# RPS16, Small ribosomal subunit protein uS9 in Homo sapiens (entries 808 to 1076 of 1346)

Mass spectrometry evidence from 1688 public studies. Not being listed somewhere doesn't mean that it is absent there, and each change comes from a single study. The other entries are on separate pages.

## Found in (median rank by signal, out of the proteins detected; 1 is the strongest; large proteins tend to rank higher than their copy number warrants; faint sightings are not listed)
- outer annulus fibrosus [#550 of 1500 (1 study)]
- 3D intestinal model (Homo sapiens with Entamoeba histolytica) [#500 of 1200 (1 study)]
- NCI-H1568 cells [#1200 of 7200 (1 study)]
- brain [#980 of 4700 (5 studies, 76 to 1600)]
- meninges [#760 of 2800 (2 studies, 620 to 900)]
- prostate tumor xenograft [#560 of 1500 (1 study)]
- visceral adipose tissue [#700 of 2400 (2 studies, 520 to 880)]
- cervix [#310 of 460 (1 study)]
- inner annulus fibrosus [#460 of 970 (1 study)]
- ocular surface [#590 of 1600 (1 study)]
- pleura [#1100 of 5500 (1 study)]
- adrenal medulla [#730 of 2400 (1 study)]
- RT-112 cells [#750 of 2600 (2 studies, 540 to 960)]
- HFF cells infected with parasites (Toxoplasma gondii with Homo sapiens) [#940 of 4000 (1 study)]
- inner foreskin [#360 of 580 (1 study)]
- nucleus pulposus [#430 of 830 (1 study)]
- saliva (microbial community with Homo sapiens) [#510 of 1100 (1 study)]
- EBC-1 cells [#1100 of 5000 (2 studies, 210 to 1900)]
- BeWo b30 cells [#960 of 4000 (1 study)]
- umbilical cord blood [#710 of 2200 (1 study)]
- sweat [#460 of 920 (2 studies, 460 to 470)]
- TEX cells [#1300 of 6800 (1 study)]
- heart left ventricle [#1000 of 4300 (4 studies, 520 to 1500)]
- HCCLM3 cells [#1200 of 5800 (1 study)]
- 1411H cells [#710 of 2100 (1 study)]
- uterine fluid [#770 of 2400 (1 study)]
- temporal cortex [#1100 of 4800 (2 studies, 400 to 1800)]
- interventricular septum [#1200 of 5400 (1 study)]
- left ventricle [#1100 of 5000 (5 studies, 240 to 1400)]
- cultured breast cell line [#1300 of 6900 (1 study)]
- iPSC-derived retinal pigment epithelium [#1400 of 7600 (1 study)]
- right atrial appendage [#1000 of 3900 (1 study)]
- bronchoalveolar lavage fluid [#920 of 3300 (2 studies, 580 to 1300)]
- synovial membrane [#1300 of 7000 (1 study)]
- right atrium [#1200 of 5200 (2 studies, 1100 to 1300)]
- skeletal muscle [#760 of 2200 (15 studies, middle half 520 to 820)]
- MDA-MB-435 cells [#760 of 2000 (1 study)]
- HEK293T cells (Homo sapiens with Severe acute respiratory syndrome coronavirus 2) [#1200 of 5200 (1 study)]
- SGBS preadipocytes [#880 of 2600 (1 study)]
- trophoblast stem cells [#1200 of 5200 (2 studies, 130 to 2400)]
- saliva [#600 of 1200 (1 study)]
- dermis [#880 of 2500 (2 studies, 470 to 1300)]
- medulla oblongata [#950 of 2900 (1 study)]
- bile [#800 of 2000 (2 studies, 580 to 1000)]
- left atrium [#1300 of 5300 (1 study)]
- PANC-1 and stellate cell co-culture [#840 of 2200 (1 study)]
- skeletal muscle fibers [#840 of 2200 (7 studies, 480 to 1200)]
- ileal surface epithelium [#590 of 1100 (1 study)]
- prefrontal cortex [#1300 of 5000 (2 studies, 590 to 2000)]
- premotor cortex [#1100 of 3700 (1 study)]
- dermal interstitial fluid [#660 of 1300 (1 study)]
- surgical drain fluid [#760 of 1700 (1 study)]
- appendix [#830 of 2000 (1 study)]
- frontal cortex [#1100 of 3700 (5 studies, 480 to 1600)]
- small intestine epithelium [#560 of 890 (1 study)]
- white matter [#1100 of 3100 (4 studies, 700 to 2500)]
- intestinal organoids [#660 of 1200 (2 studies, 210 to 1100)]
- internal thoracic artery endothelial cells [#1000 of 3000 (1 study)]
- tubulointerstitium [#700 of 1300 (1 study)]
- neutrophils [#1100 of 3000 (4 studies, 280 to 1300)]
- motor cortex [#1100 of 3000 (1 study)]
- retinal pigment epithelium [#1700 of 7100 (1 study)]
- hippocampus [#1300 of 4200 (3 studies, 830 to 1300)]
- cervical squamous cell carcinoma cells [#1600 of 6300 (1 study)]
- LM2 cells [#1800 of 7400 (1 study)]
- Panc 10.05 cells [#1500 of 5500 (1 study)]
- SW1710 cells [#1000 of 2500 (1 study)]
- myospheres [#1000 of 2500 (1 study)]
- mitral valve [#1100 of 3000 (1 study)]
- left ventricle myocardium [#900 of 1800 (2 studies, 510 to 1300)]
- MCF7-TR cells [#760 of 1300 (1 study)]
- JJN-3 cells [#2000 of 8400 (1 study)]
- blood [#1300 of 3400 (1 study)]
- VM-Cub-1 cells [#1100 of 2400 (1 study)]
- drain fluid [#850 of 1500 (1 study)]
- left atrial appendage [#1000 of 2200 (1 study)]
- Hs68 cells [#770 of 1200 (1 study)]
- low-grade serous ovarian cancer cells [#1300 of 3400 (1 study)]
- temporal lobe [#1400 of 3800 (1 study)]
- epiretinal membrane [#780 of 1200 (1 study)]
- infrarenal aorta [#1100 of 2300 (1 study)]
- NCI-H929 cells [#2100 of 8500 (1 study)]
- RC-K8 cells [#2100 of 7800 (1 study)]
- iris [#1200 of 2800 (1 study)]
- kidney tubulointerstitium [#1900 of 6800 (1 study)]
- reticulocytes [#810 of 1200 (1 study)]
- ABC-1 cells [#1400 of 3300 (1 study)]
- occipital cortex [#1500 of 3800 (1 study)]
- 451Lu cells [#1500 of 4000 (1 study)]
- cerebellum [#1500 of 3700 (5 studies, 730 to 1600)]
- HCA2 fibroblasts [#1100 of 2000 (1 study)]
- nasal secretions [#940 of 1400 (1 study)]
- type 1 skeletal muscle fibers [#1100 of 1900 (1 study)]
- pancreatic cancer cell lines [#1500 of 3500 (1 study)]
- SW1990 cells [#2300 of 7000 (1 study)]
- testis [#1800 of 3900 (2 studies, 420 to 3100)]
- Patu-T cells [#1500 of 2800 (1 study)]
- naive pluripotent stem cells [#2000 of 4300 (1 study)]
- carotid artery [#1500 of 2200 (1 study)]
- SCaBER cells [#2900 of 5400 (1 study)]

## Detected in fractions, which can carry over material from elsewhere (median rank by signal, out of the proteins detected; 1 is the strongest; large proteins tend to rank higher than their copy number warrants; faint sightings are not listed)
- iPSC-derived cardiac fibroblast matrix, decellularized extracellular matrix [#19 of 5700 (1 study)]
- IMR-90 cells, insoluble fraction [#22 of 7300 (1 study)]
- HT-1197 cells, amyloid fraction [#17 of 1500 (1 study)]
- RT4 cells, amyloid fraction [#21 of 1300 (1 study)]
- HEK293F cells, cytoplasm [#45 of 5700 (1 study)]
- HEK293F cells, sucrose cushion pellet [#27 of 2000 (1 study)]
- virions (Zaire ebolavirus with Homo sapiens) [#36 of 3300 (1 study)]
- HEK293T cells, microsomes [#50 of 6400 (1 study)]
- engineered vascular tissue, ECM-enriched extract (guanidine) [#56 of 7800 (1 study)]
- mammary epithelial cells, ribosomes [#19 of 880 (1 study)]
- HEK293 cells, polysome fractions 9-10 [#38 of 2900 (1 study)]
- MCF7 cells, cytosol [#25 of 810 (1 study)]
- umbilical vein endothelial cells, mitochondria (Homo sapiens with Acinetobacter baumannii) [#48 of 2600 (1 study)]
- HPDE6-C7 cells, cell-derived extracellular matrix [#23 of 570 (1 study)]
- HEK293 cells, polysome fractions 11-20 [#47 of 2300 (1 study)]
- T24 cells, extracellular matrix [#31 of 880 (1 study)]
- K562 cells, extracellular vesicles [#45 of 1700 (2 studies, 44 to 46)]
- BEAS-2B cells, cytoplasm [#77 of 3800 (1 study)]
- UM-UC-3 cells, extracellular matrix [#32 of 650 (1 study)]
- HEK293 cells, extracellular vesicles [#35 of 770 (1 study)]
- H1299 cells, nuclear inclusions [#76 of 3300 (1 study)]
- BLaER1 cells, chromatin [#92 of 4800 (1 study)]
- dermal fibroblasts, extracellular matrix [#51 of 1400 (1 study)]
- T128 cells, cell surface [#74 of 2800 (1 study)]
- 16HBE14o- cells, extracellular vesicles [#41 of 830 (1 study)]
- AMO-1 cells, cell surface [#74 of 2600 (3 studies, 54 to 120)]
- J82 cells, extracellular matrix [#30 of 430 (1 study)]
- HEK293 cells, cytosol [#68 of 2200 (2 studies, 45 to 92)]
- RPMI 8226 cells, cell surface [#79 of 2900 (2 studies, 61 to 97)]
- melanoma cells, 40S ribosomal subunits [#32 of 460 (1 study)]
- MCF7 cells, nucleus [#47 of 980 (1 study)]
- MM.1S cells, cell surface [#81 of 2900 (1 study)]
- foreskin fibroblasts, cytoplasm [#120 of 5900 (1 study)]
- AC16 cells, extracellular vesicles [#69 of 2000 (1 study)]
- L363 cells, cell surface [#84 of 3000 (1 study)]
- SK-OV-3 cells, extracellular vesicles [#54 of 1200 (1 study)]
- KE-37 cells, centrosomes [#88 of 3000 (1 study)]
- coronary artery endothelial cells, nucleus [#55 of 1200 (1 study)]
- ARH-77 cells, cell surface [#82 of 2500 (1 study)]
- HEK293 cells, Sarkosyl-soluble fraction [#95 of 3300 (1 study)]
- NCI-H358 tumoroids, extracellular matrix extract [#83 of 2500 (1 study)]
- vascular smooth muscle cells, extracellular vesicles [#100 of 3900 (1 study)]
- HEK293F cells, microsomes [#100 of 3500 (1 study)]
- HEK293F cells, cytosol [#97 of 2900 (1 study)]
- Huh7 cells, polysomes [#57 of 990 (1 study)]
- Expi293F cells, ribosomes [#37 of 410 (1 study)]
- BEL-1 cells, cell surface [#89 of 2300 (1 study)]
- Huh7 cells, polysomes (Homo sapiens with Poliovirus) [#59 of 990 (1 study)]
- engineered vascular tissue, soluble extract [#170 of 8100 (1 study)]
- AGS cells, extracellular vesicles (Homo sapiens with Helicobacter pylori) [#75 of 1600 (1 study)]
- A549 cells, nucleus [#77 of 1500 (1 study)]
- Huh7 cells, polysomes (Homo sapiens with Zika virus) [#63 of 960 (1 study)]
- kidney organoids, extracellular matrix [#130 of 3500 (1 study)]
- induced pluripotent stem cells, mitochondria-enriched membranes [#120 of 3300 (1 study)]
- BV-173 cells, cell surface [#110 of 2500 (1 study)]
- HEK293T cells, SDS-insoluble fraction [#36 of 280 (1 study)]
- EBV B lymphoblastoid cells, cell surface [#120 of 2700 (1 study)]
- HCT116 cells, extracellular vesicles [#95 of 1800 (1 study)]
- Huh7 cells, polysomes (Homo sapiens with Dengue virus) [#66 of 880 (1 study)]
- HEK293F cells, nucleus [#170 of 5100 (1 study)]
- MIA PaCa-2 cells, cell surface [#89 of 1300 (1 study)]
- MIA PaCa-2 cells, membranes [#120 of 2300 (1 study)]
- U2OS cells, SDS-insoluble fraction [#79 of 1000 (1 study)]
- MDA-MB-231 cells, cytosol [#160 of 4200 (1 study)]
- kidney organoids, cellular fraction [#160 of 4100 (1 study)]
- 16HBE14o- cells, microvesicles [#160 of 3800 (1 study)]
- fetal cortex cerebroids, soluble ECM fraction [#140 of 2800 (1 study)]
- endothelial cells, extracellular vesicles [#85 of 1100 (1 study)]
- HIPEC cells, extracellular vesicles (Homo sapiens with Human betaherpesvirus 5) [#120 of 2300 (1 study)]
- 16HBE14o- cells, microvesicles (Homo sapiens with Mycobacteroides abscessus) [#180 of 4500 (1 study)]
- C-33 A cells, cytoplasm [#130 of 2300 (1 study)]
- umbilical vein endothelial cells, mitochondria [#140 of 2900 (1 study)]
- K562 cells, NP-40-soluble fraction [#200 of 5400 (1 study)]
- KOPN-8 cells, cell surface [#120 of 2100 (1 study)]
- iPSC-derived astrocytes, extracellular vesicles (Homo sapiens with JC polyomavirus) [#160 of 3600 (1 study)]
- AGS cells, extracellular vesicles [#100 of 1400 (1 study)]
- substantia nigra, neuromelanin granules [#120 of 1800 (1 study)]
- THP-1 macrophages, lipid droplets [#110 of 1600 (1 study)]
- HIPEC cells, extracellular vesicles [#130 of 2200 (1 study)]
- apoptotic bodies, extracellular vesicles [#130 of 2200 (1 study)]
- C91/PL cells, virions (Homo sapiens with Human T-lymphotropic virus 1) [#130 of 2100 (1 study)]
- RPE-1 cells, cell-derived extracellular matrix [#100 of 1200 (1 study)]
- PANC-1 cells, cell surface [#110 of 1400 (1 study)]
- myeloma plasma cells, cell surface [#130 of 2000 (1 study)]
- fibroblasts, ribosomes [#60 of 400 (1 study)]
- induced pluripotent stem cells, culture medium [#120 of 1600 (1 study)]
- brain microvascular endothelial cells, extracellular vesicles (Homo sapiens with Escherichia coli) [#100 of 1200 (1 study)]
- fibroblasts, organelles [#240 of 6700 (1 study)]
- fibroblasts, organelles (Homo sapiens with Murine respirovirus) [#250 of 6700 (1 study)]
- breast fibroblasts, extracellular vesicles [#100 of 1100 (1 study)]
- U2OS cells, microtubule-enriched residue [#160 of 2800 (1 study)]
- RL95-2 cells, extracellular vesicles [#120 of 1400 (1 study)]
- SK-BR-3 cells, membranes [#160 of 2500 (1 study)]
- liver, microsomes [#200 of 3800 (1 study)]
- PLB-985 cells, extracellular vesicles (Homo sapiens with Aspergillus fumigatus) [#130 of 1500 (1 study)]
- A549 cells, cytosol [#48 of 210 (1 study)]
- RS4;11 cells, cell surface [#170 of 2600 (1 study)]
- rhabdomyosarcoma cells, membranes [#220 of 4500 (1 study)]
- HEK293T cells, polyG inclusions [#76 of 520 (1 study)]
- U2OS cells, nucleus [#160 of 2300 (2 studies, 130 to 200)]
- HUVEC, extracellular matrix deposit [#140 of 1700 (1 study)]
- trophectoderm stem cells, cell surface [#110 of 1000 (1 study)]
- NCCIT cells, membranes [#200 of 3400 (1 study)]
- SiHa cells, cytoplasm [#160 of 2200 (1 study)]
- MCF-7 cells, extracellular vesicles [#160 of 2000 (4 studies, 53 to 500)]
- breast cancer bone metastatic cells, Dact1 condensates [#120 of 1100 (1 study)]
- HEK293T cells, extracellular vesicles [#170 of 2300 (4 studies, 73 to 520)]
- HEK293 cells, nucleoplasm [#220 of 3700 (2 studies, 190 to 240)]
- TOM-1 cells, cell surface [#170 of 2300 (1 study)]
- fibroblasts, mitochondria-enriched membranes [#200 of 3100 (1 study)]
- U2OS cells, mitochondria-enriched membranes [#230 of 3900 (1 study)]
- endothelial cells, soluble fraction [#85 of 530 (1 study)]
- pancreatic stellate cells, culture medium [#170 of 2100 (1 study)]
- activated naive B cells, cytoplasm [#90 of 560 (1 study)]
- HEK293 cells, soluble fraction [#250 of 4300 (1 study)]
- SUP-B15 cells, cell surface [#180 of 2300 (1 study)]
- HCT116 cells, nucleoli [#120 of 970 (1 study)]
- PLB-985 cells, extracellular vesicles [#150 of 1500 (1 study)]
- endometrial tumor, extracellular vesicles [#120 of 900 (1 study)]
- NCI-H358 cells in decellularized lung scaffold, extracellular matrix extract (Homo sapiens with Rattus norvegicus) [#210 of 3000 (1 study)]
- MDA-MB-231 cells, nucleus [#260 of 4600 (1 study)]
- Expi293F cells, extracellular vesicles [#210 of 2900 (1 study)]
- SK-N-BE(2)-C cells, plasma membrane [#270 of 4900 (1 study)]
- SEM cells, cell surface [#200 of 2400 (1 study)]
- myoblasts, membranes [#220 of 3000 (1 study)]
- trophectoderm stem cells, nanovesicles [#180 of 2100 (1 study)]
- pancreatic stellate cells, cell surface [#170 of 1800 (1 study)]
- MRC-5 cells, membranes [#220 of 2800 (1 study)]
- MT-2 cells, culture medium (Homo sapiens with human T-lymphotropic virus 1) [#120 of 830 (1 study)]
- foreskin fibroblasts, nucleus [#280 of 4500 (1 study)]
- MDA-MB-231 cells, extracellular vesicles [#190 of 1900 (5 studies, 77 to 520)]
- lung, insoluble fraction [#160 of 1400 (1 study)]
- LAPC-4 cells, extracellular vesicles [#330 of 5600 (1 study)]
- brain microvascular endothelial cells, extracellular vesicles [#210 of 2200 (2 studies, 85 to 330)]
- activated naive B cells, organelles [#97 of 470 (1 study)]
- U-87 MG cells, histones [#80 of 320 (1 study)]
- HEK293T cells, FUS droplets [#220 of 2400 (1 study)]
- MOLM-14 cells, extracellular vesicles [#250 of 2800 (1 study)]
- monocyte-derived macrophages, cell surface [#140 of 890 (1 study)]
- iPSC-derived astrocytes, extracellular vesicles [#280 of 3600 (1 study)]
- HL-60 cells, nucleus [#190 of 1600 (2 studies, 130 to 250)]
- U2OS cells, mitochondrial membranes [#290 of 3600 (1 study)]
- KG-1a cells, SMA-resistant membranes [#250 of 2700 (1 study)]
- HT-29 cells, extracellular vesicles [#230 of 2300 (1 study)]
- cancer-associated fibroblasts, culture medium [#310 of 4100 (1 study)]
- SH-SY5Y cells, cell surface [#230 of 2300 (1 study)]
- HEK293 cells, exported nanoparticle-condensate complexes [#250 of 2500 (1 study)]
- colorectal cancer cell lines, culture medium [#320 of 4100 (1 study)]
- fetal cortex cerebroids, cellular CHAPS-soluble fraction [#260 of 2700 (1 study)]
- metastatic melanoma tissue, extracellular vesicles [#390 of 6000 (1 study)]
- PNT2 cells, membranes [#270 of 3000 (1 study)]
- pancreatic cancer cell lines, culture medium [#320 of 4100 (1 study)]
- Jurkat cells, nucleus [#220 of 1900 (1 study)]
- Jurkat cells, extracellular vesicles [#280 of 3100 (2 studies, 120 to 450)]
- iPSC-derived motor neurons, synaptosomes [#300 of 3300 (1 study)]
- RPE1 cells, DNA-protein cross-links [#240 of 2200 (1 study)]
- NLF cells, plasma membrane [#350 of 4300 (1 study)]
- cardiac progenitor cells, extracellular vesicles [#160 of 880 (1 study)]
- pancreatic cancer stem cells, culture medium [#200 of 1400 (1 study)]
- COLO 205 cells, extracellular vesicles [#250 of 2100 (1 study)]
- retina, extracellular vesicles [#190 of 1300 (1 study)]
- lung fibroblasts, extracellular matrix [#160 of 850 (1 study)]
- SW1353 cells, ribosomes [#100 of 360 (1 study)]
- LNCaP cells, extracellular vesicles [#340 of 3800 (1 study)]
- REH cells, cell surface [#270 of 2300 (1 study)]
- MEG-01 cells, secretome [#270 of 2300 (1 study)]
- SH-SY5Y cells, extracellular neuromelanin-like granules [#240 of 1900 (1 study)]
- Jurkat cells, SMA-resistant membranes [#220 of 1500 (1 study)]
- SK-N-AS cells, plasma membrane [#370 of 4400 (1 study)]